# Endothelial cell-selective adhesion molecule (Esam), Rattus norvegicus

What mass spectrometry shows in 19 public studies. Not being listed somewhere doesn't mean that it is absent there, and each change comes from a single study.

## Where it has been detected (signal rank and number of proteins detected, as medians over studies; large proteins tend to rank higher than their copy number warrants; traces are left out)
glomerulus | rank 1100 of 6200 (1 study)
urine | rank 610 of 1900 (1 study)
lung | rank 1000 of 5100 (3 studies, 740 to 1200)
blood | rank 870 of 1400 (1 study)
heart ventricle | rank 1300 of 2100 (1 study)
kidney tubules | rank 2200 of 5900 (1 study)
heart left ventricle | rank 2100 of 3600 (2 studies, 1700 to 2400)
kidney | rank 3100 of 7300 (3 studies, 2900 to 4700)
cardiomyocytes | rank 2400 of 4000 (1 study)
skeletal muscle | rank 2300 of 3400 (1 study)
heart | rank 2700 of 4400 (7 studies, 1100 to 3100)
right ventricle | rank 3300 of 5300 (1 study)
left ventricle | rank 3400 of 5400 (1 study)
right atrium | rank 3700 of 5700 (1 study)
left atrium | rank 3800 of 5600 (1 study)

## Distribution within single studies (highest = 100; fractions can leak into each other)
lung 100, skeletal muscle 35, kidney 24, testis 7
microvascular fragment spheroids 100, angiotumoroids 19

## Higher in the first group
angiotumoroids of primary rat breast tumor cells co-cultured with adipose-derived microvascular fragments in low-attachment culture vs spheroids of primary rat breast tumor cells grown in low-attachment culture; angiotumoroid (tumor cells plus microvascular fragments) vs tumor cell spheroid: quantified only in Angiotumoroid (n=4)

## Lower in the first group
angiotumoroids of primary rat breast tumor cells co-cultured with adipose-derived microvascular fragments in low-attachment culture vs spheroids of rat adipose-derived microvascular fragments grown in low-attachment culture; angiotumoroid (tumor cells plus microvascular fragments) vs microvascular fragment spheroid: 5.4x (n=4)

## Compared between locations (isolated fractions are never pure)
Rattus norvegicus; kidney vs lung: 9.6x lower (n=8, technical repeats)
Rattus norvegicus; tubules vs glomeruli, after ex vivo perifusion: 3.8x lower (n=3)
Rattus norvegicus; lung vs kidney: 3.9x higher (n=4)